Alpha-(1,6)-fucosyltransferase (FUT8), Homo sapiens (entries 1 to 227 of 454)

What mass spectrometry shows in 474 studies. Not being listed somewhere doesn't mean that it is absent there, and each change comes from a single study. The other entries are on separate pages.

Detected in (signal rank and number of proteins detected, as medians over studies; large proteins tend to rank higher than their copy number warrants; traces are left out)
- stem cell-derived islets  rank 360 of 4700 (1 study)
- blood serum  rank 290 of 1300 (1 study)
- soleus muscle  rank 760 of 5800 (1 study)
- AGS cells  rank 740 of 5300 (3 studies, 690 to 4300)
- SU.86.86 cells  rank 1200 of 7900 (1 study)
- HT-1080 cells  rank 1500 of 8500 (2 studies, 1300 to 1600)
- ABC-1 cells  rank 930 of 3300 (1 study)
- MFM223 and MDA-MB-231 cells  rank 1400 of 6900 (1 study)
- metastatic pancreatic ductal adenocarcinoma tumor  rank 1400 of 7000 (1 study)
- proximal tubular epithelial cells  rank 1400 of 6400 (1 study)
- U-87 MG cells  rank 1600 of 7400 (3 studies, 1200 to 1700)
- LM2 cells  rank 1600 of 7400 (1 study)
- iPSC-derived retinal pigment epithelium  rank 1700 of 7600 (1 study)
- PC-3 cells  rank 1600 of 6400 (9 studies, middle half 1300 to 1600)
- H441 cells  rank 1800 of 7600 (3 studies, 1100 to 1900)
- blood platelets  rank 1200 of 3700 (2 studies, 880 to 1600)
- EA.hy926 cells  rank 1800 of 7900 (2 studies, 1000 to 2600)
- retinal pigment epithelium  rank 1800 of 7100 (1 study)
- CD4+ CAR-T cells  rank 1500 of 5100 (1 study)
- MCF7 and T47D cells  rank 1800 of 7400 (1 study)
- head and neck squamous cell carcinoma tumor  rank 2100 of 9200 (1 study)
- vertebra bone marrow  rank 1600 of 5400 (1 study)
- fibroblasts (Homo sapiens with Human betaherpesvirus 5)  rank 1800 of 6900 (1 study)
- iPSC-derived cardioids  rank 1500 of 4600 (1 study)
- cancer-associated fibroblasts  rank 1900 of 6700 (2 studies, 1000 to 2700)
- SCaBER cells  rank 1700 of 5400 (1 study)
- ARPE-19 cells  rank 2100 of 8300 (1 study)
- GSC456 glioblastoma stem cells  rank 1900 of 7000 (1 study)
- Merkel cell carcinoma xenograft tumor (Homo sapiens with Mus musculus)  rank 2400 of 11000 (1 study)
- MCF-7 cells  rank 1700 of 5600 (22 studies, middle half 1300 to 2900)
- platelets  rank 1400 of 3500 (5 studies, 1000 to 1800)
- midbrain organoids  rank 1900 of 6300 (1 study)
- iPSC-derived neuronal cells  rank 2000 of 7600 (1 study)
- EBC-1 cells  rank 2000 of 7100 (1 study)
- induced hepatocytes  rank 1900 of 5900 (1 study)
- PSN1 cells  rank 2400 of 8900 (1 study)
- pelvis bone marrow  rank 1900 of 5500 (1 study)
- cholangiocytes  rank 2200 of 7500 (1 study)
- Calu-3 cells (Homo sapiens with Severe acute respiratory syndrome coronavirus 2)  rank 2200 of 7400 (4 studies, 1700 to 3300)
- CD8+ CAR-T cells  rank 2100 of 6400 (1 study)
- valve interstitial cells  rank 2300 of 7600 (1 study)
- iPSC-derived microglia  rank 2200 of 6700 (2 studies, 1500 to 2800)
- placenta barrier model  rank 2300 of 7000 (1 study)
- foreskin fibroblasts  rank 2400 of 7200 (1 study)
- COR-L24 cells  rank 2600 of 8500 (1 study)
- Calu-3 cells  rank 2400 of 7400 (2 studies, 1500 to 3300)
- prostate cancer organoids  rank 2400 of 7100 (1 study)
- SW1463 cells  rank 2700 of 8600 (1 study)
- breast tumor  rank 2000 of 4600 (3 studies, 1900 to 2900)
- transplanted colon organoids  rank 2000 of 4700 (1 study)
- TEX cells  rank 2400 of 6800 (1 study)
- bile duct  rank 2000 of 4600 (1 study)
- brain endothelial cells  rank 2700 of 8500 (1 study)
- CFPAC-1 cells  rank 1400 of 2200 (2 studies, 1300 to 1500)
- colon organoids  rank 2600 of 7500 (1 study)
- occipital artery  rank 1900 of 4200 (1 study)
- mesenchymal stem cells  rank 2400 of 6300 (1 study)
- RC-K8 cells  rank 2600 of 7800 (1 study)
- nasal mucosa  rank 1900 of 4000 (1 study)
- DKFZ-BT40 cells  rank 2200 of 5600 (1 study)
- diffuse intrinsic pontine glioma cells  rank 1900 of 3800 (1 study)
- skeletal muscle fibers  rank 1700 of 3200 (1 study)
- gastric cancer cell lines  rank 2600 of 7500 (1 study)
- hTERT RPE-1 cells  rank 2600 of 7100 (3 studies, 2100 to 3800)
- coronary artery endothelial cells  rank 2100 of 4800 (1 study)
- osteosarcoma cells  rank 2600 of 7100 (1 study)
- KM12 cells  rank 2500 of 6700 (1 study)
- mesangial cells  rank 2600 of 6800 (1 study)
- Ramos cells  rank 2500 of 6600 (3 studies, 1400 to 3100)
- T cells  rank 2300 of 5100 (3 studies, 1300 to 2600)
- cerebral cortex  rank 2500 of 6100 (2 studies, 2400 to 2600)
- embryoid bodies  rank 2700 of 7200 (1 study)
- RPE1 cells  rank 2100 of 4600 (3 studies, 1200 to 3200)
- testis  rank 2400 of 5700 (1 study)
- PeTa cells  rank 1900 of 3700 (1 study)
- iPSC-derived neural cells  rank 2900 of 8300 (1 study)
- sperm  rank 2300 of 5000 (4 studies, 1900 to 3200)
- TT cells  rank 2900 of 8100 (1 study)
- KYSE-270 cells  rank 2900 of 8300 (1 study)
- cancer cell lines  rank 2600 of 6600 (1 study)
- THP-1 cells (Homo sapiens with Mycobacterium marinum)  rank 1800 of 3100 (1 study)
- MDA-MB-231 cells  rank 2400 of 5700 (23 studies, middle half 2000 to 3200)
- PEO1 cells  rank 2600 of 6300 (1 study)
- KM12SM cells  rank 2700 of 6700 (1 study)
- bone marrow mesenchymal stem cells  rank 2400 of 5500 (2 studies, 2000 to 2900)
- lung microvascular endothelial cells  rank 2300 of 4600 (1 study)
- induced regulatory T cells  rank 2000 of 3500 (1 study)
- bone marrow plasma cells  rank 2300 of 4900 (2 studies, 2200 to 2500)
- BT-474 cells  rank 2900 of 7300 (2 studies, 2500 to 3200)
- dermal fibroblasts  rank 2600 of 5800 (6 studies, 1300 to 3900)
- Caco-2 cells (Homo sapiens with Severe acute respiratory syndrome coronavirus 2)  rank 2600 of 6100 (2 studies, 2500 to 2800)
- kidney tubular epithelial cells  rank 3200 of 9200 (1 study)
- low-grade serous ovarian cancer cells  rank 2000 of 3400 (1 study)
- neural stem cells  rank 3100 of 8400 (2 studies, 2400 to 3800)
- BT40 cells  rank 2300 of 4600 (1 study)
- osteoblasts  rank 2900 of 7100 (1 study)
- articular chondrocytes  rank 2900 of 7200 (1 study)
- enteroids  rank 2700 of 6300 (1 study)
- PC-3 and PC-3M cells  rank 1800 of 2600 (1 study)
- 3D bone model  rank 2000 of 3300 (1 study)
- OVCAR-3 cells  rank 3200 of 8700 (2 studies, 1400 to 5100)
- fibroblasts  rank 2900 of 7000 (4 studies, 2300 to 3100)
- pancreatic cancer cells  rank 2800 of 6300 (1 study)
- lymphoma cell lines  rank 3400 of 9100 (1 study)
- iPSC-derived midbrain progenitor cells  rank 2900 of 6700 (1 study)
- endometrium  rank 2200 of 4000 (1 study)
- fibroblasts (Homo sapiens with Murine respirovirus)  rank 3000 of 7300 (1 study)
- skull bone marrow  rank 2300 of 4300 (1 study)
- iPSC-derived astrocytes  rank 2900 of 6900 (2 studies, 2800 to 3100)
- SW1990 cells  rank 3000 of 7000 (1 study)
- hESC-derived organoids  rank 3000 of 7200 (1 study)
- DKFZ-BT66 cells  rank 2700 of 5700 (1 study)
- lung endothelial cells  rank 3300 of 8500 (1 study)
- aortic endothelial cells  rank 3300 of 8600 (1 study)
- A549 cells (Homo sapiens with Influenza A virus)  rank 3400 of 8800 (2 studies, 3200 to 3500)
- KM12C cells  rank 3000 of 6800 (1 study)
- LX-2 cells  rank 3100 of 7300 (2 studies, 1900 to 4300)
- colorectal tumor  rank 3600 of 10000 (1 study)
- BT-549 cells  rank 3000 of 7000 (3 studies, 2700 to 3300)
- D283 Med cells  rank 3600 of 9600 (1 study)
- A549-hACE2 cells  rank 3000 of 6700 (1 study)
- bladder cancer cell lines  rank 2500 of 4900 (1 study)
- SK-OV-3 cells  rank 2500 of 4800 (3 studies, 1600 to 3300)
- GAMG cells  rank 3100 of 7000 (2 studies, 2800 to 3400)
- cortical organoids  rank 2700 of 5500 (2 studies, 2600 to 2800)
- HMy2.C1R cells  rank 3300 of 7700 (1 study)
- A549-hACE2 cells (Homo sapiens with Severe acute respiratory syndrome coronavirus 2)  rank 3000 of 6700 (1 study)
- cultured adipocytes  rank 2900 of 6000 (1 study)
- bronchial epithelial cells (Homo sapiens with Severe acute respiratory syndrome coronavirus 2)  rank 2800 of 5400 (1 study)
- activated CD4+ T cells  rank 2200 of 3400 (1 study)
- NCI-H929 cells  rank 3500 of 8500 (1 study)
- BT-20 cells  rank 3400 of 8100 (1 study)
- TIG-3 cells  rank 3100 of 6700 (1 study)
- NCI-H1975 cells  rank 3400 of 7900 (1 study)
- colorectal adenoma  rank 2800 of 5200 (2 studies, 2000 to 3500)
- THP-1 macrophages (Homo sapiens with Vaccinia virus)  rank 3200 of 7200 (1 study)
- bronchial epithelial cells (Homo sapiens with Severe acute respiratory syndrome-related coronavirus)  rank 2800 of 5400 (1 study)
- prefrontal cortex  rank 3500 of 8500 (1 study)
- K029A cells  rank 3100 of 6300 (1 study)
- WaGa cells (Homo sapiens with Merkel cell polyomavirus)  rank 2500 of 4200 (1 study)
- brain microvascular endothelial cells  rank 2800 of 5100 (4 studies, 2200 to 3500)
- MCF7-TR cells  rank 2200 of 3100 (1 study)
- lung tumor  rank 3200 of 6600 (3 studies, 880 to 3700)
- JJN-3 cells  rank 3600 of 8400 (1 study)
- 1BR3-hTERT cells  rank 3400 of 7400 (1 study)
- umbilical vein endothelial cells  rank 3100 of 6200 (2 studies)
- glioblastoma cells  rank 3400 of 7200 (1 study)
- hepatic stellate cells  rank 3200 of 6400 (1 study)
- ovarian tumor  rank 3600 of 8100 (2 studies, 3200 to 3900)
- iPSC-derived dopaminergic neurons  rank 3700 of 8800 (1 study)
- SW480 cells  rank 3400 of 7400 (6 studies, 2800 to 4000)
- embryonic stem cells  rank 3800 of 9000 (3 studies, 2800 to 5600)
- ES-2 cells  rank 2800 of 4800 (1 study)
- kidney endothelial cells  rank 3700 of 8500 (1 study)
- HPAC cells  rank 3200 of 6100 (1 study)
- Flp-In T-REx 293 cells  rank 3700 of 8300 (1 study)
- iPSC-derived cardiomyocytes  rank 3800 of 8600 (2 studies, 3500 to 4100)
- PNT1A cells  rank 3000 of 5300 (1 study)
- pleura  rank 3000 of 5500 (1 study)
- lentoid bodies  rank 3800 of 8700 (1 study)
- LS180 cells  rank 4300 of 11000 (1 study)
- UM-UC-3 cells  rank 3000 of 5200 (1 study)
- U2OS cells  rank 3500 of 7000 (10 studies, middle half 3100 to 4100)
- 2-cell embryo  rank 3200 of 6100 (1 study)
- stem cell-derived cerebral organoids  rank 3100 of 5600 (1 study)
- trophectoderm-like cells  rank 3900 of 8600 (1 study)
- SNU-C5 cells (Homo sapiens with Escherichia coli)  rank 4000 of 9100 (1 study)
- HLE-B3 cells  rank 2900 of 4600 (1 study)
- Caco-2 cells  rank 3500 of 7100 (2 studies, 2500 to 4600)
- CD4+ T cells  rank 3700 of 7700 (2 studies, 2500 to 4900)
- HFFF2 cells  rank 3400 of 6700 (1 study)
- SNU-C5 cells  rank 3800 of 8000 (1 study)
- induced neurons  rank 3700 of 7600 (3 studies, 3500 to 4600)
- THP-1 macrophages  rank 3200 of 5600 (4 studies, 3000 to 3900)
- jejunal enteroids  rank 3500 of 6700 (1 study)
- HFFF-TERT fibroblasts (Homo sapiens with human cytomegalovirus)  rank 3600 of 7300 (1 study)
- SW620 cells  rank 3500 of 6800 (3 studies, 2900 to 3800)
- OPM-2 cells  rank 3900 of 8100 (1 study)
- iPSC-derived cardiac cells  rank 3500 of 6800 (1 study)
- medulloblastoma  rank 3600 of 7200 (1 study)
- bronchial epithelial cells  rank 3200 of 5500 (1 study)
- HFFF2 cells (Homo sapiens with Human betaherpesvirus 5)  rank 3600 of 6800 (1 study)
- 143B cells  rank 2900 of 4500 (1 study)
- synovial membrane  rank 3600 of 7000 (1 study)
- BeWo b30 cells  rank 2700 of 4000 (1 study)
- skull  rank 3100 of 5100 (1 study)
- germinal vesicle oocytes  rank 3400 of 6000 (1 study)
- cerebral organoids  rank 3700 of 7200 (4 studies, 2800 to 4100)
- T47D cells  rank 3300 of 5800 (2 studies, 3100 to 3600)
- esophagus  rank 3400 of 5900 (2 studies, 3000 to 3700)
- A549-ACE2 cells (Homo sapiens with Severe acute respiratory syndrome coronavirus 2)  rank 3500 of 6300 (1 study)
- OV231 cells  rank 3700 of 7200 (1 study)
- Hs 578T cells  rank 3300 of 5600 (2 studies, 2900 to 3700)
- A549-ACE2 cells  rank 3500 of 6300 (1 study)
- trophoblast stem cells  rank 3200 of 5200 (2 studies, 2400 to 4100)
- LPS141 cells  rank 3600 of 6600 (1 study)
- temporal artery  rank 2900 of 4200 (1 study)
- HPAF-II cells  rank 3100 of 4900 (1 study)
- SEM cells  rank 4000 of 8100 (1 study)
- HCCLM3 cells  rank 3400 of 5800 (1 study)
- cardiac endothelial cells  rank 4100 of 8400 (1 study)
- microglia  rank 3800 of 7200 (1 study)
- HFF-1 cells (Homo sapiens with Human betaherpesvirus 5)  rank 3200 of 5100 (1 study)
- pelvis  rank 3300 of 5400 (1 study)
- liver endothelial cells  rank 4200 of 8400 (1 study)
- MDA-MB-468 cells  rank 4700 of 11000 (1 study)
- pancreatic tumor  rank 4200 of 8200 (2 studies, 3500 to 4800)
- iPSC-derived cortical neurons  rank 3400 of 5500 (2 studies, 2800 to 4000)
- OVCAR-8 cells  rank 3700 of 6300 (2 studies, 3400 to 3900)
- skin fibroblasts  rank 3100 of 4500 (3 studies, 2900 to 4300)
- H1299 cells  rank 3500 of 5700 (2 studies, 2500 to 4500)
- OECM-1 cells  rank 3800 of 6700 (1 study)
- pancreas  rank 3700 of 6200 (1 study)
- KCNR cells  rank 4400 of 8700 (1 study)
- exocrine pancreas parenchyma  rank 3600 of 5900 (1 study)
- DAOY cells  rank 3600 of 5900 (2 studies, 3300 to 3900)
- NIH:OVCAR-3 cells  rank 3300 of 4900 (1 study)
- HUVEC  rank 4000 of 7300 (4 studies, 2900 to 4100)
- A549 cells  rank 4200 of 8000 (9 studies, middle half 3900 to 4400)
- giant cell tumor of bone cells  rank 4000 of 7000 (1 study)
- NB1 cells  rank 4300 of 8300 (2 studies, 3400 to 5200)
- HEK293 cells  rank 4300 of 8100 (6 studies, 4100 to 5200)
- N/TERT-1 keratinocytes  rank 3900 of 6900 (1 study)
- jejunal enterocytes  rank 3700 of 6200 (1 study)
- WM239A cells  rank 4000 of 7100 (1 study)
- neurons  rank 3600 of 5800 (1 study)
- MCF10A cells  rank 3400 of 5000 (2 studies, 1700 to 5000)